**Gnptab – Protein Gnptab in Rattus norvegicus**

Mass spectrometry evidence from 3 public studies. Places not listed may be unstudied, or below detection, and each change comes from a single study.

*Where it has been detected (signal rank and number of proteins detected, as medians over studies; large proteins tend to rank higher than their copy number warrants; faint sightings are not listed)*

* R28 cells  rank 1400 of 4200 (1 study)

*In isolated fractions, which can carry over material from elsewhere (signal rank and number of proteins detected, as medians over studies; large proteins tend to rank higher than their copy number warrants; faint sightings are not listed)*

* L6 myoblasts, membranes  rank 920 of 6200 (1 study)

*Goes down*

* thapsigargin 200 nM (24 h) vs untreated, in rat INS-1E insulinoma cells: 1.6x (n=2)
* 3 days of differentiation vs undifferentiated myoblasts, in membrane-enriched fraction of rat L6 myoblast cell line differentiated into myotubes: 1.6x (n=3)
* 7-day myotubes vs undifferentiated myoblasts, in membrane-enriched fraction of rat L6 myoblast cell line differentiated into myotubes: 2.1x (n=3)